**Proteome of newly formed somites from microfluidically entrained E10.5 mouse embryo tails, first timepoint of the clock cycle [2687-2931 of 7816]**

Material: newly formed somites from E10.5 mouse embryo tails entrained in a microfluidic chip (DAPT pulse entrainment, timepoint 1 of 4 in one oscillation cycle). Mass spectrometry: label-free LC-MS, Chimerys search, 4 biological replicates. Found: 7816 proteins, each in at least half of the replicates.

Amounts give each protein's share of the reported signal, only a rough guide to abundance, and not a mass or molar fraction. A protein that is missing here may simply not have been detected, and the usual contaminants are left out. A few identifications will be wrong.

rank	gene name	protein name	amount (ppm)
2687	Slc25a1	Tricarboxylate transport protein, mitochondrial	33
2688	Rasa1	RAS p21 protein activator 1	33
2689	Abcb7	Iron-sulfur clusters transporter ABCB7, mitochondrial	33
2690	Prkci	Protein kinase C	33
2691	Tcaf1	TRPM8 channel-associated factor 1	33
2692	Kdm2a	F-box and leucine-rich repeat protein 11	33
2693	Fnbp4	Formin binding protein 4	33
2694	Gak	Cyclin-G-associated kinase	33
2695	Kmt2a	Histone-lysine N-methyltransferase 2A	33
2696	Dock6	Dedicator of cytokinesis protein 6	33
2697	Neo1	Neogenin	33
2698	Supt4h1a	Transcription elongation factor SPT4-A	33
2699	Limch1	LIM and calponin homology domains-containing protein 1	33
2700	Prkdc	DNA-dependent protein kinase catalytic subunit	33
2701	Abcd3	ATP-binding cassette sub-family D member 3	33
2702	Cnot2	Putative uncharacterized protein	33
2703	Ints15	Integrator complex subunit 15	33
2704	Mrpl9	Mitochondrial ribosomal protein L9	33
2705	Ppp1r18	Phostensin	33
2706	Coro1a	Coronin	33
2707	Atad2b	ATPase family, AAA domain-containing 2B	33
2708	Plpbp	Proline synthase co-transcribed bacterial homolog protein	33
2709	Rngtt	mRNA-capping enzyme	33
2710	Polr1e	DNA-directed RNA polymerase I subunit RPA49	33
2711	Prcp	Lysosomal Pro-X carboxypeptidase	33
2712	Ddx24	ATP-dependent RNA helicase DDX24	33
2713	Afg2a	ATPase family gene 2 protein homolog A	33
2714	Tle4	Putative uncharacterized protein	33
2715	Znf330	Zinc finger protein 330	33
2716	Nol8	Nucleolar protein 8	33
2717	Prkrip1	PRKR-interacting protein 1	33
2718	Gtf2f1	General transcription factor IIF subunit 1	33
2719	Pqbp1	Polyglutamine-binding protein 1	33
2720	Pelo	Protein pelota homolog	33
2721	Dnaja3	DnaJ homolog subfamily A member 3, mitochondrial	33
2722	Brd7	Bromodomain-containing protein 7	33
2723	Hacd3	Very-long-chain (3R)-3-hydroxyacyl-CoA dehydratase 3	33
2724	Polr2d	DNA-directed RNA polymerase II subunit RPB4	33
2725	Acot9	Acyl-coenzyme A thioesterase 9, mitochondrial	33
2726	Dus3l	tRNA-dihydrouridine(47) synthase	33
2727	Mrps34	Small ribosomal subunit protein mS34	33
2728	Dyrk1a	Dual-specificity tyrosine-phosphorylation-regulated kinase 1A	33
2729	Pik3c2a	Phosphatidylinositol 4-phosphate 3-kinase C2 domain-containing subunit alpha	33
2730	Col4a1	Collagen alpha-1(IV) chain	33
2731	Phldb1	Pleckstrin homology-like domain family B member 1	33
2732	Phf2	Lysine-specific demethylase PHF2	33
2733	Klc2	Kinesin light chain 2	33
2734	Gmds	GDP-mannose 4,6 dehydratase	33
2735	Trmt112	Uncharacterized protein	33
2736	Kin	DNA/RNA-binding protein KIN17	33
2737	Vps28	Vacuolar protein sorting-associated protein 28 homolog	33
2738	Akap9	A-kinase anchor protein 9	33
2739	Specc1l	Cytospin-A	32
2740	Heatr3	HEAT repeat-containing protein 3	32
2741	Wls	Protein wntless homolog	32
2742	Crot	Peroxisomal carnitine O-octanoyltransferase	32
2743	Mms19	MMS19 nucleotide excision repair protein homolog	32
2744	Znf771	Zinc finger protein 771	32
2745	Fnbp1l	Formin-binding protein 1-like	32
2746	Slc25a24	Mitochondrial adenyl nucleotide antiporter SLC25A24	32
2747	Herc2	E3 ubiquitin-protein ligase HERC2	32
2748	Acyp1	Acylphosphatase	32
2749	Nle1	Putative uncharacterized protein	32
2750	Kif1b	Kinesin-like protein KIF1B	32
2751	Nadk2	NAD kinase 2, mitochondrial	32
2752	Mfn1	Mitofusin-1	32
2753	Morc3	MORC family CW-type zinc finger protein 3	32
2754	Nrbp1	Putative uncharacterized protein	32
2755	Pmm2	Phosphomannomutase	32
2756	Nsmce2	E3 SUMO-protein ligase NSE2	32
2757	Cdkn1c	Cyclin-dependent kinase inhibitor 1C	32
2758	Ca3	Carbonic anhydrase 3	32
2759	Vps36	Vacuolar protein-sorting-associated protein 36	32
2760	Ak4	Adenylate kinase 4, mitochondrial	32
2761	Smarcd2	SWI/SNF-related matrix-associated actin-dependent regulator of chromatin subfamily D member 2	32
2762	Zfp871	MKIAA3006 protein	32
2763	Impdh1	Inosine-5'-monophosphate dehydrogenase	32
2764	Galnt1	Polypeptide N-acetylgalactosaminyltransferase 1	32
2765	Bag2	BAG family molecular chaperone regulator 2	32
2766	Rai1	Retinoic acid-induced protein 1	32
2767	Iqcb1	IQ calmodulin-binding motif-containing protein 1	32
2768	Anln	Anillin	32
2769	Kpna4	Importin subunit alpha-3	32
2770	Atad1	Outer mitochondrial transmembrane helix translocase	32
2771	Riok1	Serine/threonine-protein kinase RIO1	32
2772	Cep55	Centrosomal protein of 55 kDa	32
2773	Swi5	DNA repair protein SWI5 homolog	32
2774	Rsrc2	Arginine/serine-rich coiled-coil protein 2	32
2775	Phc2	Polyhomeotic-like protein 2	32
2776	Pou2f1	POU domain protein	32
2777	Rpa3	Replication protein A 14 kDa subunit	32
2778	Ublcp1	Ubiquitin-like domain-containing CTD phosphatase 1	31
2779	Rcbtb2	RCC1 and BTB domain-containing protein 2	31
2780	Ddx10	Probable ATP-dependent RNA helicase DDX10	31
2781	Mt1	Metallothionein-1	31
2782	Chp1	Calcineurin B homologous protein 1	31
2783	Rtn3	Reticulon-3	31
2784	Wdr70	WD repeat-containing protein 70	31
2785	Ndufb5	Putative uncharacterized protein	31
2786	Baiap2l1	BAR/IMD domain-containing adapter protein 2-like 1	31
2787	Ccnt1	Cyclin-T1	31
2788	Thbs1	Thrombospondin 1	31
2789	Copz1	Coatomer protein complex, subunit zeta 1, isoform CRA_c	31
2790	Ppie	Peptidyl-prolyl cis-trans isomerase E	31
2791	Imp3	U3 small nucleolar ribonucleoprotein protein IMP3	31
2792	Cdk2ap1	Cyclin-dependent kinase 2-associated protein 1	31
2793	Sars2	Serine--tRNA ligase, mitochondrial	31
2794	Znf629	Zinc finger protein 629	31
2795	Smarca1	SWI/SNF-related matrix-associated actin-dependent regulator of chromatin subfamily A member 1	31
2796	Apip	Methylthioribulose-1-phosphate dehydratase	31
2797	Adi1	Acireductone dioxygenase	31
2798	Lsm12	Protein LSM12	31
2799	Smg6	Telomerase-binding protein EST1A	31
2800	Nosip	Nitric oxide synthase-interacting protein	31
2801	Kntc1	Kinetochore-associated protein 1	31
2802	Nudcd3	NudC domain containing 3, isoform CRA_a	31
2803	Dtl	Denticleless protein homolog	31
2804	Ltv1	Protein LTV1 homolog	31
2805	Atm	Serine-protein kinase ATM	31
2806	Nipsnap3b	Protein NipSnap homolog 3B	31
2807	Pbx2	Putative uncharacterized protein	31
2808	Ppcs	Phosphopantothenate--cysteine ligase	31
2809	Cog1	Conserved oligomeric Golgi complex subunit 1	31
2810	Gldc	Glycine dehydrogenase (decarboxylating), mitochondrial	31
2811	Ahcyl1	S-adenosylhomocysteine hydrolase-like protein 1	31
2812	Aatf	Protein AATF	31
2813	Abraxas2	BRISC complex subunit Abro1	31
2814	Grn	Granulins	31
2815	Fam114a2	Protein FAM114A2	31
2816	Med17	Mediator of RNA polymerase II transcription subunit 17	31
2817	Ints5	Integrator complex subunit 5	31
2818	Dad1	Dolichyl-diphosphooligosaccharide--protein glycosyltransferase subunit DAD1	31
2819	Atg5	Autophagy protein 5	31
2820	Nfxl1	Nuclear transcription factor, X-box-binding-like 1	31
2821	Ntmt1	N-terminal Xaa-Pro-Lys N-methyltransferase 1	31
2822	Dcp1a	mRNA-decapping enzyme 1A	31
2823	Pawr	PRKC apoptosis WT1 regulator protein	31
2824	Esyt1	Extended synaptotagmin-1	31
2825	Tbrg4	FAST kinase domain-containing protein 4	31
2826	Trmt11	tRNA (guanine(10)-N2)-methyltransferase homolog	31
2827	Rabl6	Rab-like protein 6	31
2828	Rpp30	Ribonuclease P protein subunit p30	30
2829	Prdx5	Peroxiredoxin-5, mitochondrial	30
2830	Pcyt1a	Choline-phosphate cytidylyltransferase A	30
2831	Pus1	Pseudouridylate synthase 1 homolog	30
2832	Ndufb3	NADH dehydrogenase [ubiquinone] 1 beta subcomplex subunit 3	30
2833	Cryz	Quinone oxidoreductase	30
2834	Dimt1	Dimethyladenosine transferase	30
2835	Apaf1	Apoptotic protease-activating factor 1	30
2836	Golga3	Golgin subfamily A member 3	30
2837	Mob4	Putative uncharacterized protein	30
2838	Ppp3ca	Protein phosphatase 3 catalytic subunit alpha	30
2839	Mau2	MAU2 chromatid cohesion factor homolog	30
2840	Pole	DNA polymerase epsilon catalytic subunit A	30
2841	Fntb	Protein farnesyltransferase subunit beta	30
2842	Acad8	Acyl-Coenzyme A dehydrogenase family, member 8	30
2843	Ephb2	Ephrin type-B receptor 2	30
2844	Pccb	Propionyl-CoA carboxylase beta chain, mitochondrial	30
2845	Amt	Aminomethyltransferase	30
2846	Ndufs4	NADH dehydrogenase [ubiquinone] iron-sulfur protein 4, mitochondrial	30
2847	Gng5	Guanine nucleotide-binding protein G(I)/G(S)/G(O) subunit gamma-5	30
2848	LRWD1	Leucine-rich repeat and WD repeat-containing protein 1	30
2849	Exog	Nuclease EXOG, mitochondrial	30
2850	Cbl	E3 ubiquitin-protein ligase CBL	30
2851	Sfswap	Splicing factor, suppressor of white-apricot homolog	30
2852	Pofut2	Putative uncharacterized protein	30
2853	Nudt3	Diphosphoinositol polyphosphate phosphohydrolase 1	30
2854	Cyrib	CYFIP-related Rac1 interactor B	30
2855	Exoc4	MKIAA1699 protein	30
2856	Ndufaf2	NADH dehydrogenase [ubiquinone] 1 alpha subcomplex assembly factor 2	30
2857	Med6	Mediator of RNA polymerase II transcription subunit 6	30
2858	Acat2	Acetyl-CoA acetyltransferase, cytosolic	30
2859	Prkaa1	5'-AMP-activated protein kinase catalytic subunit alpha-1	30
2860	Eci2	Enoyl-CoA delta isomerase 2	30
2861	Foxk1	Forkhead box protein K1	30
2862	Nck2	Cytoplasmic protein NCK2	30
2863	Chmp1b	Charged multivesicular body protein 1b	30
2864	Fbxw11	MKIAA0696 protein	30
2865	Vps45	Vacuolar protein sorting-associated protein 45	30
2866	Prmt7	Protein arginine N-methyltransferase 7	30
2867	Tmx2	Thioredoxin-related transmembrane protein 2	30
2868	Pclaf	PCNA-associated factor	30
2869	Ddx51	ATP-dependent RNA helicase DDX51	30
2870	Ice1	Little elongation complex subunit 1	30
2871	Myo9b	Unconventional myosin-IXb	30
2872	Plk1	Serine/threonine-protein kinase PLK	30
2873	Arfgap1	ADP-ribosylation factor GTPase-activating protein 1	30
2874	Zpr1	Zinc finger protein ZPR1	30
2875	Meox1	Homeobox protein MOX-1	30
2876	Exosc3	Uncharacterized protein	30
2877	Pgm5	Phosphoglucomutase-like protein 5	29
2878	Tarbp2	RISC-loading complex subunit TARBP2	29
2879	Nhlrc2	NHL repeat containing 2	29
2880	Slc25a22	Mitochondrial glutamate carrier 1	29
2881	Osbpl11	Oxysterol-binding protein	29
2882	Vezf1	Vascular endothelial zinc finger 1	29
2883	Taok1	non-specific serine/threonine protein kinase	29
2884	Nudt9	ADP-ribose pyrophosphatase, mitochondrial	29
2885	Gabarapl2	Gamma-aminobutyric acid receptor-associated protein-like 2	29
2886	Cachd1	VWFA and cache domain-containing protein 1	29
2887	Pex14	Peroxisomal membrane protein PEX14	29
2888	Dhx35	DEAH (Asp-Glu-Ala-His) box polypeptide 35	29
2889	Ndufv3	NADH dehydrogenase [ubiquinone] flavoprotein 3, mitochondrial	29
2890	Zmpste24	CAAX prenyl protease 1 homolog	29
2891	Tacc3	Tacc3 protein	29
2892	Cdc26	Anaphase-promoting complex subunit CDC26	29
2893	Tdp1	Tyrosyl-DNA phosphodiesterase 1	29
2894	Ric8a	Chaperone Ric-8A	29
2895	Tmed1	Transmembrane emp24 domain-containing protein 1	29
2896	Rprd1a	Regulation of nuclear pre-mRNA domain-containing protein 1A	29
2897	Golga5	Golgin subfamily A member 5	29
2898	Itga3	Integrin alpha-3	29
2899	Mdp1	Magnesium-dependent phosphatase 1	29
2900	Impact	Protein IMPACT	29
2901	Zyg11b	Protein zyg-11 homolog B	29
2902	Numb	Protein numb homolog	29
2903	Anks1	Ankyrin repeat and SAM domain-containing protein 1A	29
2904	Tsg101	Tumor susceptibility gene 101 protein	29
2905	Psmd10	26S proteasome non-ATPase regulatory subunit 10	29
2906	Skic3	Superkiller complex protein 3	29
2907	Mga	MAX gene-associated protein	29
2908	Wdr76	WD repeat-containing protein 76	29
2909	Mrtfb	Megakaryoblastic leukemia 2 isoform 3	29
2910	Rrp15	RRP15-like protein	29
2911	Mycbp	c-Myc-binding protein	29
2912	Atg2b	Autophagy-related protein 2 homolog B	29
2913	Rtf2	Putative uncharacterized protein	29
2914	Rbm45	RNA-binding protein 45	29
2915	Neu1	Neuraminidase 1, isoform CRA_a	29
2916	Pcyox1l	Prenylcysteine oxidase 1-like	29
2917	Oard1	Putative uncharacterized protein	29
2918	Phactr4	Phosphatase and actin regulator 4	29
2919	Kifbp	KIF-binding protein	29
2920	Ube2r2	Ubiquitin-conjugating enzyme E2 R2	29
2921	Ssr4	Putative uncharacterized protein	29
2922	Nrf1	Nrf1 protein	29
2923	Cmss1	Protein CMSS1	29
2924	Rpp40	Ribonuclease P protein subunit p40	29
2925	Polr3b	DNA-directed RNA polymerase III subunit RPC2	29
2926	Cog5	Conserved oligomeric Golgi complex subunit 5	29
2927	Brk1	Protein BRICK1	29
2928	Mrps28	Small ribosomal subunit protein bS1m	29
2929	Blvra	Biliverdin reductase A	29
2930	Mcam	Cell surface glycoprotein MUC18	29
2931	Pdzd8	PDZ domain-containing protein 8	29